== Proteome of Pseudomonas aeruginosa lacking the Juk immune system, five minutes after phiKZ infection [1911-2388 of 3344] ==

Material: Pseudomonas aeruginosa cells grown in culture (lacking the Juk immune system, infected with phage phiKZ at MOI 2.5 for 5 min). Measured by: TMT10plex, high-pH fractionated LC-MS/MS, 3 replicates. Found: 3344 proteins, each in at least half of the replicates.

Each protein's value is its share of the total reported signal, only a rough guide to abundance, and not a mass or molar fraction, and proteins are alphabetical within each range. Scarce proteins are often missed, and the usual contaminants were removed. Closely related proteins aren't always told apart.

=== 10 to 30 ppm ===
  aat Leucyl/phenylalanyl-tRNA--protein transferase
  algQ Transcriptional regulatory protein AlgQ
  amrZ Transcription factor AmrZ
  anmK Anhydro-N-acetylmuramic acid kinase
  antC Anthranilate dioxygenase reductase
  aotM Arginine/ornithine transport protein AotM
  aotQ Arginine/ornithine transport protein AotQ
  apaG Protein ApaG
  apt Adenine phosphoribosyltransferase
  argE Acetylornithine deacetylase
  argR HTH-type transcriptional regulator ArgR
  aroQ Monofunctional chorismate mutase
  atuR Putative repressor of atu genes
  bauA Beta-alanine--pyruvate aminotransferase
  betI HTH-type transcriptional regulator BetI
  bglX Periplasmic beta-glucosidase
  bifA cyclic-guanylate-specific phosphodiesterase
  bioC Malonyl-[acyl-carrier protein] O-methyltransferase
  birA Bifunctional ligase/repressor BirA
  braF High-affinity branched-chain amino acid transport ATP-binding protein BraF
  braG High-affinity branched-chain amino acid transport ATP-binding protein BraG
  cbpA cAMP-binding protein A
  cca Multifunctional CCA protein
  ccmA Cytochrome c biogenesis ATP-binding export protein CcmA
  ccmF Cytochrome c-type biogenesis protein CcmF
  ccmH Cytochrome c-type biogenesis protein CcmH
  cmoB tRNA U34 carboxymethyltransferase
  cobB2 NAD-dependent protein deacylase 2
  cobC Threonine-phosphate decarboxylase
  cobQ Cobyric acid synthase
  coq7 3-demethoxyubiquinol 3-hydroxylase
  cpdA Cyclic AMP (cAMP) Phosphodiesterase, CpdA
  cpo Chloroperoxidase
  creB Two-component response regulator CreB
  creC Histidine kinase
  crfX CrfX protein
  csd Probable cysteine desulfurase
  cyaY Iron-sulfur cluster assembly protein CyaY
  dauA FAD-dependent catabolic D-arginine dehydrogenase DauA
  dctB C4-dicarboxylate transport sensor protein DctB
  ddlA D-alanine--D-alanine ligase A
  dgt Probable deoxyguanosinetriphosphate triphosphohydrolase
  dhcA 3-oxoadipate CoA-transferase
  dsbG Thiol:disulfide interchange protein DsbG
  erpA Iron-sulfur cluster insertion protein ErpA
  exsA HTH-type transcriptional regulator ExsA
  fabF2 3-oxoacyl-[acyl-carrier-protein] synthase 2
  fadD2 Long-chain-fatty-acid--CoA ligase
  fdhE Protein FdhE homolog
  fdnH Formate dehydrogenase iron-sulfur subunit
  fdnI Nitrate-inducible formate dehydrogenase, gamma subunit
  fdx 2Fe-2S ferredoxin
  fiuA Ferrichrome receptor FiuA
  flgD Basal-body rod modification protein FlgD
  flgL Flagellar hook-associated protein type 3 FlgL
  flgM Negative regulator of flagellin synthesis
  flhA Flagellar biosynthesis protein FlhA
  fliO Flagellar protein FliO
  folB 7,8-dihydroneopterin aldolase
  folX Dihydroneopterin triphosphate 2'-epimerase
  gcvP2 Glycine dehydrogenase (decarboxylating) 2
  gdhA Glutamate dehydrogenase
  gloB Hydroxyacylglutathione hydrolase
  glpE Thiosulfate sulfurtransferase GlpE
  glsA Glutaminase
  gmhB D-glycero-beta-D-manno-heptose-1,7-bisphosphate 7-phosphatase
  greB Transcription elongation factor GreB
  hcnB Hydrogen cyanide synthase subunit HcnB
  hexR HTH-type transcriptional regulator HexR
  holA DNA polymerase III subunit delta
  hprA Glycerate dehydrogenase
  hutH Histidine ammonia-lyase
  hutI Imidazolonepropionase
  icp Inhibitor of cysteine peptidase
  ispE 4-diphosphocytidyl-2-C-methyl-D-erythritol kinase
  kdpB Potassium-transporting ATPase ATP-binding subunit
  kdpD Histidine kinase
  kynB Kynurenine formamidase
  L7T164 PHIKZ210.2
  lasR Transcriptional activator protein LasR
  ldhA D-lactate dehydrogenase (Fermentative)
  lpxO1 Lipopolysaccharide biosynthetic protein LpxO1
  maiA Maleylacetoacetate isomerase
  mCherryTag
  metR HTH-type transcriptional regulator MetR
  mexR Multidrug resistance operon repressor
  mexT Transcriptional regulator MexT
  miaA tRNA dimethylallyltransferase
  mltB1 Soluble and membrane-bound lytic transglycosylase
  morB Morphinone reductase
  motC MotC
  motD MotD
  mraZ Transcriptional regulator MraZ
  mucA Sigma factor AlgU negative regulatory protein
  mupP N-acetylmuramic acid 6-phosphate phosphatase
  murI Glutamate racemase
  nadK NAD kinase
  napB Periplasmic nitrate reductase, electron transfer subunit
  narL Two-component response regulator NarL
  ndvB Beta-monoglucosyldiacylglycerol synthase
  nfxB HTH-type transcriptional regulator NfxB
  nhaP Na(+)/H(+) antiporter NhaP
  nirF Protein NirF
  nqrB Na(+)-translocating NADH-quinone reductase subunit B
  nqrD Na(+)-translocating NADH-quinone reductase subunit D
  ntrB Histidine kinase
  nudC NAD-capped RNA hydrolase NudC
  opdO Pyroglutatmate porin OpdO
  opmD Probable outer membrane protein
  PA0015 TPR repeat-containing protein PA0015
  PA0047 Lipoprotein
  PA0066 Gamma carbonic anhydrase family protein
  PA0073 Probable ATP-binding component of ABC transporter
  PA0125 RHH_1 domain-containing protein
  PA0127 WHy domain-containing protein
  PA0158 Probable Resistance-Nodulation-Cell Division (RND) efflux transporter
  PA0159 Probable transcriptional regulator
  PA0169 GGDEF domain-containing protein
  PA0171 HATPase_c domain-containing protein
  PA0181 Probable transcriptional regulator
  PA0223 Probable dihydrodipicolinate synthetase
  PA0344 G domain-containing protein
  PA0360 Sel1 repeat family protein
  PA0386 Heme chaperone HemW
  PA0391 Dynamin_N domain-containing protein
  PA0404 Putative pre-16S rRNA nuclease
  PA0418 Baseplate assembly protein
  PA0461 PlsC domain-containing protein
  PA0473 Probable glutathione S-transferase
  PA0487 Probable molybdenum transport regulator
  PA0559 NAD(P)/FAD-dependent oxidoreductase
  PA0586 SpoVR family protein
  PA0602 Probable binding protein component of ABC transporter
  PA0623 Probable bacteriophage protein
  PA0657 Probable ATPase
  PA0704 Probable amidase
  PA0715 RNA-directed DNA polymerase
  PA0729 Type II toxin-antitoxin system RelE/ParE family toxin
  PA0746 Probable acyl-CoA dehydrogenase
  PA0793 2-methylaconitate cis-trans isomerase PrpF
  PA0804 Probable oxidoreductase
  PA0838 Glutathione peroxidase
  PA0853 Probable oxidoreductase
  PA0862 TenA family transcriptional regulator
  PA0863 Probable oxidoreductase
  PA0876 Probable transcriptional regulator
  PA0877 Probable transcriptional regulator
  PA0920 Phosphatidylglycerol lysyltransferase
  PA0935 Nucleoside triphosphate pyrophosphohydrolase
  PA0953 Probable thioredoxin
  PA1023 Probable short-chain dehydrogenase
  PA1046 Beta-agarase
  PA1047 Probable esterase
  PA1052 Glycerate kinase
  PA1093 Flagellar biosynthesis protein FlaG
  PA1110 S4 domain-containing protein
  PA1113 Probable ATP-binding/permease fusion ABC transporter
  PA1157 Probable two-component response regulator
  PA1181 Diguanylate cyclase
  PA1193 DNA-3-methyladenine glycosylase I
  PA1200 SAM-dependent methyltransferase
  PA1216 Methyltransf_25 domain-containing protein
  PA1243 Histidine kinase
  PA1327 Serine protease
  PA1335 Probable two-component response regulator
  PA1407 Methyltrans_SAM domain-containing protein
  PA1417 Probable decarboxylase
  PA1433 EAL domain-containing protein
  PA1440 YecA family protein
  PA1441 Flg_hook domain-containing protein
  PA1442 Flagellar protein FliL
  PA1462 Probable plasmid partitioning protein
  PA1463 CheW-like domain-containing protein
  PA1474 Flg_hook domain-containing protein
  PA1490 Probable transcriptional regulator
  PA1501 AP_endonuc_2 domain-containing protein
  PA1526 Probable transcriptional regulator
  PA1549 Probable cation-transporting P-type ATPase
  PA1571 VbhA domain-containing protein
  PA1602 Probable oxidoreductase
  PA1611 Histidine kinase
  PA1618 Putative esterase PA1618
  PA1639 DUF4893 domain-containing protein
  PA1657 Type VI secretion system contractile sheath small subunit
  PA1675 Smr domain-containing protein
  PA1679 Transmembrane protein
  PA1688 Str_synth domain-containing protein
  PA1737 3-hydroxyacyl-CoA dehydrogenase
  PA1809 Probable permease of ABC transporter
  PA1825 Transmembrane protein
  PA1829 APH domain-containing protein
  PA1831 Histidine phosphatase family protein
  PA1841 tRNA_edit domain-containing protein
  PA1857 DUF808 domain-containing protein
  PA1880 Probable oxidoreductase
  PA1939 AAA_15 domain-containing protein
  PA1944 ATP-grasp domain-containing protein
  PA2010 Probable transcriptional regulator
  PA2018 Efflux pump membrane transporter
  PA2063 DUF2235 domain-containing protein
  PA2100 Probable transcriptional regulator
  PA2108 Probable decarboxylase
  PA2111 AHS1 domain-containing protein
  PA2251 XRE family transcriptional regulator
  PA2345 Pyr_redox_2 domain-containing protein
  PA2393 Probable dipeptidase
  PA2407 Probable adhesion protein
  PA2433 Secreted protein
  PA2436 T2SS-T3SS_pil_N domain-containing protein
  PA2481 Cytochrome c domain-containing protein
  PA2482 Probable cytochrome c
  PA2503 SMI1/KNR4 family protein
  PA2525 Probable outer membrane protein
  PA2536 Probable phosphatidate cytidylyltransferase
  PA2541 Probable CDP-alcohol phosphatidyltransferase
  PA2542 Translocation/assembly module TamB
  PA2567 Cyclic di-GMP phosphodiesterase PA2567
  PA2572 Probable two-component response regulator
  PA2583 Histidine kinase
  PA2592 Putrescine/agmatine-binding protein
  PA2665 Probable transcriptional regulator
  PA2705 VWA domain-containing protein
  PA2727 Protein kinase domain-containing protein
  PA2729 Chromosome segregation protein SMC
  PA2737 HTH merR-type domain-containing protein
  PA2745 Probable hydrolase
  PA2756 3-isopropylmalate dehydratase large subunit
  PA2793 Lipoprotein
  PA2813 Probable glutathione S-transferase
  PA2817 Dehydrogenase
  PA2821 Probable glutathione S-transferase
  PA2822 GAF domain-containing protein
  PA2829 DUF4158 domain-containing protein
  PA2841 Probable enoyl-CoA hydratase/isomerase
  PA2858 ABC transporter permease
  PA2875 AAA family ATPase
  PA2897 Probable transcriptional regulator
  PA2906 Probable oxidoreductase
  PA2911 Probable TonB-dependent receptor
  PA2915 Lactamase_B domain-containing protein
  PA2971 Large ribosomal RNA subunit accumulation protein YceD
  PA2972 7-methyl-GTP pyrophosphatase
  PA2974 Probable hydrolase
  PA2982 Biopolymer transporter ExbD
  PA3003 Peptidoglycan-binding protein, CsiV
  PA3010 PasA protein
  PA3017 Universal stress protein
  PA3023 Probable lipid kinase YegS-like
  PA3026 FAD-binding PCMH-type domain-containing protein
  PA3052 T2SSE_N domain-containing protein
  PA3054 Peptidase_M14 domain-containing protein
  PA3122 Probable transcriptional regulator
  PA3123 RidA family protein
  PA3127 Bleomycin resistance protein
  PA3128 Probable short-chain dehydrogenase
  PA3131 2-dehydro-3-deoxy-phosphogluconate aldolase
  PA3185 Putative glucose-6-phosphate 1-epimerase
  PA3197 SMC-Scp complex subunit ScpB
  PA3203 Translation initiation factor 2 (IF-2, GTPase)
  PA3212 Probable ATP-binding component of ABC transporter
  PA3234 Probable sodium:solute symporter
  PA3259 Sel1 repeat family protein
  PA3270 N-acetyltransferase domain-containing protein
  PA3301 Hydrolase_4 domain-containing protein
  PA3304 Biotin_lipoyl_2 domain-containing protein
  PA3312 Probable 3-hydroxyisobutyrate dehydrogenase
  PA3330 Probable short chain dehydrogenase
  PA3332 Uncharacterized PhzA/B-like protein PA3332
  PA3341 Probable transcriptional regulator
  PA3345 HPt domain-containing protein
  PA3350 Flagella basal body P-ring formation protein FlgA
  PA3353 Pilus assembly protein PilZ
  PA3416 Probable pyruvate dehydrogenase E1 component, beta chain
  PA3435 Uncharacterized protein PA3435
  PA3496 Leucyl-tRNA synthetase
  PA3580 Cys-tRNA(Pro)/Cys-tRNA(Cys) deacylase
  PA3615 AMP nucleosidase
  PA3618 CinA domain-containing protein
  PA3649 Putative zinc metalloprotease PA3649
  PA3678 Probable transcriptional regulator
  PA3699 Probable transcriptional regulator
  PA3715 Multidrug ABC transporter ATPase
  PA3726 YaeQ family protein
  PA3754 Nudix hydrolase domain-containing protein
  PA3760 Phosphoenolpyruvate--protein phosphotransferase
  PA3762 NGG1p interacting factor NIF3
  PA3765 DUF2239 family protein
  PA3766 Probable aromatic amino acid transporter
  PA3779 TRAP transporter substrate-binding protein DctP
  PA3787 Peptidase M23
  PA3795 Probable oxidoreductase
  PA3846 Isochorismatase domain-containing protein
  PA3853 Probable transferase
  PA3856 SnoaL-like domain-containing protein
  PA3866 Pyocin protein
  PA3892 Biotin_lipoyl_2 domain-containing protein
  PA3894 Probable outer membrane protein
  PA3896 Probable 2-hydroxyacid dehydrogenase
  PA3908 Imm52 domain-containing protein
  PA3920 Probable metal transporting P-type ATPase
  PA3934 Oligopeptide transporter, OPT family
  PA3944 Acetyltransferase PA3944
  PA3949 TIGR03862 family flavoprotein
  PA3951 NYN domain-containing protein
  PA3958 Endo/exonuclease/phosphatase domain-containing protein
  PA3961 Probable ATP-dependent helicase
  PA4012 Lon N-terminal domain-containing protein
  PA4021 Probable transcriptional regulator
  PA4026 Probable acetyltransferase
  PA4112 Histidine kinase
  PA4129 Oxidoreductase
  PA4133 Cytochrome-c oxidase
  PA4180 Probable acetolactate synthase large subunit
  PA4185 Probable transcriptional regulator
  PA4317 Predicted integral membrane protein
  PA4323 DUF58 domain-containing protein
  PA4328 Universal stress protein UspA
  PA4336 DJ-1_PfpI domain-containing protein
  PA4349 Acyl-CoA dehydrogenase
  PA4362 Sacchrp_dh_NADP domain-containing protein
  PA4371 Cytochrome c domain-containing protein
  PA4375 Probable Resistance-Nodulation-Cell Division (RND) efflux transporter
  PA4387 Membrane protein FxsA
  PA4396 Probable two-component response regulator
  PA4475 CN hydrolase domain-containing protein
  PA4492 DUF2135 domain-containing protein
  PA4500 Dipeptide-binding protein
  PA4502 Probable binding protein component of ABC transporter
  PA4505 Probable ATP-binding component of ABC transporter
  PA4517 Phosphoethanolamine transferase CptA
  PA4523 DUF1631 domain-containing protein
  PA4533 FAD/FMN-containing dehydrogenase
  PA4618 XshC-Cox1 family protein
  PA4657 Renalase
  PA4679 Protein TonB
  PA4717 Neutral zinc metallopeptidase
  PA4718 Preprotein translocase subunit SecD
  PA4780 Non-specific serine/threonine protein kinase
  PA4831 Probable transcriptional regulator
  PA4840 SUI1 domain-containing protein
  PA4879 AsmA domain-containing protein
  PA4880 Bacterioferritin
  PA4916 Nudix hydrolase domain-containing protein
  PA4955 HDOD domain-containing protein
  PA4968 Esterase
  PA5007 Lipopolysaccharide kinase
  PA5027 Universal stress protein
  PA5055 GBBH-like_N domain-containing protein
  PA5071 Ribosomal RNA small subunit methyltransferase E
  PA5114 DUF2339 domain-containing protein
  PA5156 Methyltranfer_dom domain-containing protein
  PA5159 Multidrug resistance protein
  PA5177 Probable hydrolase
  PA5195 Heat shock protein 15
  PA5202 4HBT domain-containing protein
  PA5226 TIGR02449 family protein
  PA5231 Probable ATP-binding/permease fusion ABC transporter
  PA5234 Probable oxidoreductase
  PA5244 DedA family protein
  PA5248 Cytochrome c domain-containing protein
  PA5279 DUF484 family protein
  PA5281 Probable hydrolase
  PA5314 Cupin_3 domain-containing protein
  PA5406 Cell division protein ZapB
  PA5407 Cell division protein ZapA
  PA5428 Probable transcriptional regulator
  PA5456 Glycosyltransferase
  PA5457 Class I SAM-dependent methyltransferase
  PA5464 DUF4105 domain-containing protein
  PA5469 TerC family protein
  PA5481 Uncharacterized protein PA5481
  PA5484 Histidine kinase
  PA5498 High-affinity zinc uptake system protein ZnuA
  PA5510 Probable transporter
  PA5522 Probable glutamine synthetase
  PA5523 Probable aminotransferase
  PA5525 Probable transcriptional regulator
  PA5546 PKS_MT domain-containing protein
  pabB Aminodeoxychorismate synthase
  panD Aspartate 1-decarboxylase
  parR Two-component response regulator, ParR
  parS Histidine kinase
  pcaR Transcriptional regulator PcaR
  pdhA Pyruvate dehydrogenase E1 component subunit alpha
  phaC1 Poly(3-hydroxyalkanoic acid) synthase 1
  phhR HTH-type transcriptional regulatory protein TyrR
  phnA Anthranilate synthase component 1, pyocyanine specific
  phoR Phosphate regulon sensor protein PhoR
  phuT Heme-transport protein, PhuT
  phzF1 Trans-2,3-dihydro-3-hydroxyanthranilate isomerase
  phzM Phenazine-1-carboxylate N-methyltransferase
  pilS Sensor protein kinase PilS
  pilX Type 4 fimbrial biogenesis protein PilX
  piuA Probable TonB-dependent siderophore receptor PiuA
  piuC PKHD-type hydroxylase PiuC
  plpD Patatin-like protein, PlpD
  popB Translocator protein PopB
  ppgL Periplasmic gluconolactonase, PpgL
  pppA PppA
  pqsA Anthranilate--CoA ligase
  pqsH 2-heptyl-3-hydroxy-4(1H)-quinolone synthase
  prmB Ribosomal protein uL3 glutamine methyltransferase
  pscC Type 3 secretion system secretin
  pscJ Lipoprotein
  pslF PslF
  pslG PslG
  pth Peptidyl-tRNA hydrolase
  ptpA Protein-tyrosine-phosphatase
  pvdA L-ornithine N(5)-monooxygenase
  pvdJ PvdJ
  pvdR Pyoverdine export membrane fusion protein PvdR
  pyrR Bifunctional protein PyrR
  Q8SCP0 PHIKZ272
  Q8SCP5 PHIKZ267
  Q8SCQ5 PHIKZ257
  Q8SCQ8 PHIKZ254
  Q8SCR1 PHIKZ251
  Q8SCR7 PHIKZ245
  Q8SCS0 PHIKZ242
  Q8SCV0 PHIKZ212
  Q8SCV1 PHIKZ211
  Q8SCV5 PHIKZ207
  Q8SCV7 PHIKZ205
  Q8SCV9 PHIKZ203
  Q8SCX1 PHIKZ191
  Q8SCY1 Peptidoglycan hydrolase gp181
  Q8SCZ6 PHIKZ166
  Q8SCZ9 PHIKZ163
  Q8SD30 PHIKZ132
  Q8SD40 PHIKZ122
  Q8SD41 PHIKZ121
  Q8SD68 PHIKZ094
  Q8SD77 PHIKZ085
  Q8SDC2 PHIKZ040
  Q8SDD6 PHIKZ026
  Q8SDF5 PHIKZ007
  rbsR Ribose operon repressor RbsR
  recR Recombination protein RecR
  rhlG Rhamnolipids biosynthesis 3-oxoacyl-[acyl-carrier-protein] reductase
  rimI [Ribosomal protein S18]-alanine N-acetyltransferase
  rimK Probable alpha-L-glutamate ligase
  rlmM Ribosomal RNA large subunit methyltransferase M
  rluA Pseudouridine synthase RluA
  rnfC Ion-translocating oxidoreductase complex subunit C
  rnt Ribonuclease T
  roxR RoxR
  rpoS RNA polymerase sigma factor RpoS
  rsaL Regulatory protein RsaL
  rsmJ Ribosomal RNA small subunit methyltransferase J
  ruvA Holliday junction branch migration complex subunit RuvA
  sctF Type 3 secretion system needle filament protein
  secG Protein-export membrane protein SecG
  senC SenC
  sigX ECF sigma factor SigX
  sstT Serine/threonine transporter SstT
  surE 5'-nucleotidase SurE
  tadA TadA ATPase
  thiC Phosphomethylpyrimidine synthase
  thiE Thiamine-phosphate synthase
  thiL Thiamine-monophosphate kinase
  tilS tRNA(Ile)-lysidine synthase
  tla3 Type VI lipase adapter protein Tla3
  trpF N-(5'-phosphoribosyl)anthranilate isomerase
  trxB2 Thioredoxin reductase
  tsaD tRNA N6-adenosine threonylcarbamoyltransferase
  tse3 Peptidoglycan muramidase Tse3
  tsi3 Immune protein Tsi3
  tsi6 Immune protein Tsi6
  tusA Sulfur carrier protein TusA
  tusD Sulfurtransferase TusD homolog
  ubiU Ubiquinone biosynthesis protein UbiU
  uraA Uracil permease
  uvrC UvrABC system protein C
  wbpD UDP-2-acetamido-3-amino-2,3-dideoxy-D-glucuronate N-acetyltransferase
  wbpX Glycosyltransferase WbpX
  xcpR Type II secretion system protein E
  xcpY Type II secretion system protein L
  ydiU Protein nucleotidyltransferase YdiU